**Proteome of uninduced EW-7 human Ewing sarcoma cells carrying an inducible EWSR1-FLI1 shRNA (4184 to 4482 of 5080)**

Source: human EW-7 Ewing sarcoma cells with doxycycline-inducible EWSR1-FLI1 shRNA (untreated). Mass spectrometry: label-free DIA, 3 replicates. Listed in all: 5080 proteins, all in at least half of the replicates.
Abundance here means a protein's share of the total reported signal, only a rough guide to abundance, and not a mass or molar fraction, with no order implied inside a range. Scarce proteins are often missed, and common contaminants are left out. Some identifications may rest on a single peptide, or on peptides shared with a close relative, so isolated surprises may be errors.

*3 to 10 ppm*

| symbol | name |
| --- | --- |
| A1BG | Alpha-1B-glycoprotein |
| ABCA2 | ATP-binding cassette sub-family A member 2 |
| ABCC9 | ATP-binding cassette sub-family C member 9 |
| ACBD5 | Acyl-CoA-binding domain-containing protein 5 |
| ACP2 | Lysosomal acid phosphatase |
| ACP3 | Prostatic acid phosphatase |
| ACYP1 | Acylphosphatase-1 |
| ADAM10 | Disintegrin and metalloproteinase domain-containing protein 10 |
| ADAM9 | Disintegrin and metalloproteinase domain-containing protein 9 |
| ADARB1 | Double-stranded RNA-specific editase 1 |
| ADGRA3 | Adhesion G protein-coupled receptor A3 |
| ADPRH | ADP-ribosylhydrolase ARH1 |
| AFAP1L2 | Actin filament-associated protein 1-like 2 |
| AK4 | Adenylate kinase 4, mitochondrial |
| AKT2 | RAC-beta serine/threonine-protein kinase |
| AMFR | E3 ubiquitin-protein ligase AMFR |
| APIP | Methylthioribulose-1-phosphate dehydratase |
| APOL2 | Apolipoprotein L2 |
| ARHGAP45 | Rho GTPase-activating protein 45 |
| ARHGEF11 | Rho guanine nucleotide exchange factor 11 |
| ATP2B3 | Plasma membrane calcium-transporting ATPase 3 |
| ATP8A1 | Phospholipid-transporting ATPase IA |
| B3GAT3 | Galactosylgalactosylxylosylprotein 3-beta-glucuronosyltransferase 3 |
| BRD8 | Bromodomain-containing protein 8 |
| BSDC1 | BSD domain-containing protein 1 |
| C12orf57 | Protein C10 |
| C19orf53 | Leydig cell tumor 10 kDa protein homolog |
| C2CD2 | C2 domain-containing protein 2 |
| C2orf49 | Ashwin |
| CALB2 | Calretinin |
| CAMK1 | Calcium/calmodulin-dependent protein kinase type 1 |
| CASP2 | Caspase-2 |
| CASP8 | Caspase-8 |
| CBX4 | E3 SUMO-protein ligase CBX4 |
| CC2D1A | Coiled-coil and C2 domain-containing protein 1A |
| CCDC136 | Coiled-coil domain-containing protein 136 |
| CCDC137 | Coiled-coil domain-containing protein 137 |
| CCDC50 | Coiled-coil domain-containing protein 50 |
| CCDC90B | Coiled-coil domain-containing protein 90B, mitochondrial |
| CCDC9B | Coiled-coil domain-containing protein 9B |
| CCNK | Cyclin-K |
| CD46 | Membrane cofactor protein |
| CD99L2 | CD99 antigen-like protein 2 |
| CDCA8 | Borealin |
| CETN2 | Centrin-2 |
| CFAP74 | Cilia- and flagella-associated protein 74 |
| CHCHD6 | MICOS complex subunit MIC25 |
| CHUK | Inhibitor of nuclear factor kappa-B kinase subunit alpha |
| CLN5 | Bis(monoacylglycero)phosphate synthase CLN5 |
| CLP1 | Polyribonucleotide 5'-hydroxyl-kinase Clp1 |
| CNNM3 | Metal transporter CNNM3 |
| CNOT11 | CCR4-NOT transcription complex subunit 11 |
| COMMD10 | COMM domain-containing protein 10 |
| COMMD4 | COMM domain-containing protein 4 |
| COQ3 | Ubiquinone biosynthesis O-methyltransferase, mitochondrial |
| COX15 | Heme A synthase COX15 |
| COX6B1 | Cytochrome c oxidase subunit 6B1 |
| COX7C | Cytochrome c oxidase subunit 7C, mitochondrial |
| CRACD | Capping protein-inhibiting regulator of actin dynamics |
| CRBN | Protein cereblon |
| CRLF3 | Cytokine receptor-like factor 3 |
| CSNK1A1 | Casein kinase I isoform alpha |
| CUSTOS | Protein CUSTOS |
| CWC15 | Spliceosome-associated protein CWC15 homolog |
| CYBRD1 | Plasma membrane ascorbate-dependent reductase CYBRD1 |
| DAG1 | Dystroglycan 1 |
| DCBLD2 | Discoidin, CUB and LCCL domain-containing protein 2 |
| DCTN5 | Dynactin subunit 5 |
| DHODH | Dihydroorotate dehydrogenase (quinone), mitochondrial |
| DHX33 | ATP-dependent RNA helicase DHX33 |
| DNAJB2 | DnaJ homolog subfamily B member 2 |
| DOLPP1 | Dolichyldiphosphatase 1 |
| DPY19L1 | Protein C-mannosyl-transferase DPY19L1 |
| DYNLT1 | Dynein light chain Tctex-type 1 |
| ECE1 | Endothelin-converting enzyme 1 |
| EDEM3 | ER degradation-enhancing alpha-mannosidase-like protein 3 |
| EIF4EBP1 | Eukaryotic translation initiation factor 4E-binding protein 1 |
| EIPR1 | EARP and GARP complex-interacting protein 1 |
| EPN2 | Epsin-2 |
| ERC2 | ERC protein 2 |
| ERCC5 | DNA excision repair protein ERCC-5 |
| FBXW2 | F-box/WD repeat-containing protein 2 |
| FGD1 | FYVE, RhoGEF and PH domain-containing protein 1 |
| FHL5 | Four and a half LIM domains protein 5 |
| FSTL1 | Follistatin-related protein 1 |
| GLA | Alpha-galactosidase A |
| GLIPR2 | Golgi-associated plant pathogenesis-related protein 1 |
| GLMP | Glycosylated lysosomal membrane protein |
| GMPR | GMP reductase 1 |
| GOLGA5 | Golgin subfamily A member 5 |
| GON4L | GON-4-like protein |
| GPN1 | GPN-loop GTPase 1 |
| GSTZ1 | Maleylacetoacetate isomerase |
| GTF2A2 | Transcription initiation factor IIA subunit 2 |
| GUF1 | Translation factor GUF1, mitochondrial |
| HDAC3 | Histone deacetylase 3 |
| HDHD3 | Haloacid dehalogenase-like hydrolase domain-containing protein 3 |
| HECW2 | E3 ubiquitin-protein ligase HECW2 |
| HEXIM2 | Protein HEXIM2 |
| HIKESHI | Protein Hikeshi |
| HS1BP3 | HCLS1-binding protein 3 |
| IGSF3 | Immunoglobulin superfamily member 3 |
| IKBKG | NF-kappa-B essential modulator |
| IL16 | Pro-interleukin-16 |
| IMP4 | U3 small nucleolar ribonucleoprotein protein IMP4 |
| INCENP | Inner centromere protein |
| INSR | Insulin receptor |
| INTS6 | Integrator complex subunit 6 |
| INTS9 | Integrator complex subunit 9 |
| ITGAV | Integrin alpha-V |
| JTB | Protein JTB |
| KAT2B | Histone acetyltransferase KAT2B |
| KDELR1 | ER lumen protein-retaining receptor 1 |
| KIF1A | Kinesin-like protein KIF1A |
| KIF1C | Kinesin-like protein KIF1C |
| KIF7 | Kinesin-like protein KIF7 |
| KMO | Kynurenine 3-monooxygenase |
| KMT2B | Histone-lysine N-methyltransferase 2B |
| KNTC1 | Kinetochore-associated protein 1 |
| KRAS | GTPase KRas |
| LDLRAP1 | Low density lipoprotein receptor adapter protein 1 |
| LEG1 | Protein LEG1 homolog |
| LIMD1 | LIM domain-containing protein 1 |
| LIMS1 | LIM and senescent cell antigen-like-containing domain protein 1 |
| LIN7A | Protein lin-7 homolog A |
| LLGL2 | LLGL scribble cell polarity complex component 2 |
| LRSAM1 | E3 ubiquitin-protein ligase LRSAM1 |
| MADD | MAP kinase-activating death domain protein |
| MAIP1 | m-AAA protease-interacting protein 1, mitochondrial |
| MAOA | Amine oxidase [flavin-containing] A |
| MAPK6 | Mitogen-activated protein kinase 6 |
| MAPRE3 | Microtubule-associated protein RP/EB family member 3 |
| MCRS1 | Microspherule protein 1 |
| MCTP2 | Multiple C2 and transmembrane domain-containing protein 2 |
| MCU | Calcium uniporter protein, mitochondrial |
| MED15 | Mediator of RNA polymerase II transcription subunit 15 |
| MIB2 | E3 ubiquitin-protein ligase MIB2 |
| MIX23 | Protein MIX23 |
| MLLT1 | Protein ENL |
| MME | Neprilysin |
| MMTAG2 | Multiple myeloma tumor-associated protein 2 |
| MPZL1 | Myelin protein zero-like protein 1 |
| MRPL32 | Large ribosomal subunit protein bL32m |
| MRPL35 | Large ribosomal subunit protein bL35m |
| MRPS24 | Small ribosomal subunit protein uS3m |
| MT-CYB | Cytochrome b |
| MT-ND2 | NADH-ubiquinone oxidoreductase chain 2 |
| MTERF3 | Transcription termination factor 3, mitochondrial |
| MTFR1L | Mitochondrial fission regulator 1-like |
| MVB12A | Multivesicular body subunit 12A |
| MVK | Mevalonate kinase |
| MYL12A | Myosin regulatory light chain 12A |
| MYL6B | Myosin light chain 6B |
| MYLK | Myosin light chain kinase, smooth muscle |
| NAA20 | N-alpha-acetyltransferase 20 |
| NACA4P | Putative nascent polypeptide-associated complex subunit alpha-like protein |
| NAIP | Baculoviral IAP repeat-containing protein 1 |
| NAT14 | Probable N-acetyltransferase 14 |
| NCAPH2 | Condensin-2 complex subunit H2 |
| NCOA3 | Nuclear receptor coactivator 3 |
| NDUFAF2 | NADH dehydrogenase [ubiquinone] 1 alpha subcomplex assembly factor 2 |
| NDUFB1 | NADH dehydrogenase [ubiquinone] 1 beta subcomplex subunit 1 |
| NDUFB7 | NADH dehydrogenase [ubiquinone] 1 beta subcomplex subunit 7 |
| NECTIN2 | Nectin-2 |
| NFXL1 | NF-X1-type zinc finger protein NFXL1 |
| NFYB | Nuclear transcription factor Y subunit beta |
| NHS | Actin remodeling regulator NHS |
| NHSL3 | NHS-like protein 3 |
| NOM1 | Nucleolar MIF4G domain-containing protein 1 |
| NOMO1 | BOS complex subunit NOMO1 |
| NOP9 | Nucleolar protein 9 |
| NOTCH2 | Neurogenic locus notch homolog protein 2 |
| NR3C1 | Glucocorticoid receptor |
| NRF1 | Nuclear respiratory factor 1 |
| NSUN4 | 5-cytosine rRNA methyltransferase NSUN4 |
| NUDCD2 | NudC domain-containing protein 2 |
| NXT1 | NTF2-related export protein 1 |
| ODF2 | Outer dense fiber protein 2 |
| P3H2 | Prolyl 3-hydroxylase 2 |
| PBLD | Phenazine biosynthesis-like domain-containing protein |
| PDCL | Phosducin-like protein |
| PDLIM1 | PDZ and LIM domain protein 1 |
| PDYN | Proenkephalin-B |
| PEA15 | Astrocytic phosphoprotein PEA-15 |
| PEDS1 | Plasmanylethanolamine desaturase 1 |
| PEX19 | Peroxisomal biogenesis factor 19 |
| PHACTR4 | Phosphatase and actin regulator 4 |
| PHF12 | PHD finger protein 12 |
| PHKB | Phosphorylase b kinase regulatory subunit beta |
| PIP4P1 | Type 1 phosphatidylinositol 4,5-bisphosphate 4-phosphatase |
| PLEKHG3 | Pleckstrin homology domain-containing family G member 3 |
| PLEKHG4 | Puratrophin-1 |
| PLXDC1 | Plexin domain-containing protein 1 |
| POGLUT2 | Protein O-glucosyltransferase 2 |
| POLR1E | DNA-directed RNA polymerase I subunit RPA49 |
| POLR2F | DNA-directed RNA polymerases I, II, and III subunit RPABC2 |
| PPP2R2D | Serine/threonine-protein phosphatase 2A 55 kDa regulatory subunit B delta isoform |
| PPP4R3B | Serine/threonine-protein phosphatase 4 regulatory subunit 3B |
| PRORP | Mitochondrial ribonuclease P catalytic subunit |
| PRPF18 | Pre-mRNA-splicing factor 18 |
| PRSS8 | Prostasin |
| PSEN1 | Presenilin-1 |
| PVR | Poliovirus receptor |
| R3HDM1 | R3H domain-containing protein 1 |
| RAB12 | Ras-related protein Rab-12 |
| RAB27B | Ras-related protein Rab-27B |
| RAB2B | Ras-related protein Rab-2B |
| RAB3A | Ras-related protein Rab-3A |
| RAB3IL1 | Guanine nucleotide exchange factor for Rab-3A |
| RAB4B | Ras-related protein Rab-4B |
| RAC2 | Ras-related C3 botulinum toxin substrate 2 |
| RAI1 | Retinoic acid-induced protein 1 |
| RBM20 | RNA-binding protein 20 |
| RBX1 | E3 ubiquitin-protein ligase RBX1 |
| RDH13 | Retinol dehydrogenase 13 |
| RFT1 | Man(5)GlcNAc(2)-PP-dolichol translocation protein RFT1 |
| RGS3 | Regulator of G-protein signaling 3 |
| RIMOC1 | RAB7A-interacting MON1-CCZ1 complex subunit 1 |
| RPF1 | Ribosome production factor 1 |
| RPL36A | Large ribosomal subunit protein eL42 |
| RPP25 | Ribonuclease P protein subunit p25 |
| RPS21 | Small ribosomal subunit protein eS21 |
| RPUSD2 | Pseudouridylate synthase RPUSD2 |
| RSBN1 | Lysine-specific demethylase 9 |
| RSL24D1 | Probable ribosome biogenesis protein RLP24 |
| RSRC1 | Serine/Arginine-related protein 53 |
| SASH1 | SAM and SH3 domain-containing protein 1 |
| SCD5 | Stearoyl-CoA desaturase 5 |
| SCLY | Selenocysteine lyase |
| SERPINB8 | Serpin B8 |
| SETX | Probable helicase senataxin |
| SFXN4 | Sideroflexin-4 |
| SH3BGRL3 | SH3 domain-binding glutamic acid-rich-like protein 3 |
| SLC25A17 | Peroxisomal membrane protein PMP34 |
| SLC35B1 | Solute carrier family 35 member B1 |
| SLC35E1 | Solute carrier family 35 member E1 |
| SLC39A7 | Zinc transporter SLC39A7 |
| SLC43A2 | Large neutral amino acids transporter small subunit 4 |
| SLC44A1 | Choline transporter-like protein 1 |
| SLC7A1 | High affinity cationic amino acid transporter 1 |
| SLMAP | Sarcolemmal membrane-associated protein |
| SMAP2 | Stromal membrane-associated protein 2 |
| SNAP23 | Synaptosomal-associated protein 23 |
| SNAPIN | SNARE-associated protein Snapin |
| SOD2 | Superoxide dismutase [Mn], mitochondrial |
| SP3 | Transcription factor Sp3 |
| SPC24 | Kinetochore protein Spc24 |
| SSH1 | Protein phosphatase Slingshot homolog 1 |
| STK38 | Serine/threonine-protein kinase 38 |
| STON1 | Stonin-1 |
| STRN3 | Striatin-3 |
| STX4 | Syntaxin-4 |
| SUCO | SUN domain-containing ossification factor |
| SULF2 | Extracellular sulfatase Sulf-2 |
| SYF2 | Pre-mRNA-splicing factor SYF2 |
| SYT15 | Synaptotagmin-15 |
| TACC1 | Transforming acidic coiled-coil-containing protein 1 |
| TACC2 | Transforming acidic coiled-coil-containing protein 2 |
| TAF6L | TAF6-like RNA polymerase II p300/CBP-associated factor-associated factor 65 kDa subunit 6L |
| TAF7 | Transcription initiation factor TFIID subunit 7 |
| TAOK3 | Serine/threonine-protein kinase TAO3 |
| TDP2 | Tyrosyl-DNA phosphodiesterase 2 |
| TDRD3 | Tudor domain-containing protein 3 |
| THOC7 | THO complex subunit 7 |
| TIPIN | TIMELESS-interacting protein |
| TM9SF1 | Transmembrane 9 superfamily member 1 |
| TMA7 | Translation machinery-associated protein 7 |
| TMED8 | Protein TMED8 |
| TMEM214 | Transmembrane protein 214 |
| TMEM87B | Transmembrane protein 87B |
| TMLHE | Trimethyllysine dioxygenase, mitochondrial |
| TNFAIP8 | Tumor necrosis factor alpha-induced protein 8 |
| TNFRSF10B | Tumor necrosis factor receptor superfamily member 10B |
| TOMM6 | Mitochondrial import receptor subunit TOM6 homolog |
| TOPAZ1 | Protein TOPAZ1 |
| TOR1A | Torsin-1A |
| TRIM36 | E3 ubiquitin-protein ligase TRIM36 |
| TRMT11 | tRNA (guanine(10)-N(2))-methyltransferase TRMT11 |
| TSC22D4 | TSC22 domain family protein 4 |
| TTF2 | Transcription termination factor 2 |
| TTK | Dual specificity protein kinase TTK |
| UBR2 | E3 ubiquitin-protein ligase UBR2 |
| UQCC2 | Ubiquinol-cytochrome c reductase complex assembly factor 2 |
| UQCR11 | Cytochrome b-c1 complex subunit 10 |
| UQCRH | Cytochrome b-c1 complex subunit 6, mitochondrial |
| URB2 | Unhealthy ribosome biogenesis protein 2 homolog |
| UXT | Protein UXT |
| VPS37B | Vacuolar protein sorting-associated protein 37B |
| WDR13 | WD repeat-containing protein 13 |
| WNT5A | Protein Wnt-5a |
| XPO6 | Exportin-6 |
| XXYLT1 | Xyloside xylosyltransferase 1 |
| YIF1B | Protein YIF1B |
| ZBTB34 | Zinc finger and BTB domain-containing protein 34 |
| ZEB2 | Zinc finger E-box-binding homeobox 2 |
| ZNF281 | Zinc finger protein 281 |
| ZNF593 | Zinc finger protein 593 |
| ZNF687 | Zinc finger protein 687 |
| ZNF706 | Zinc finger protein 706 |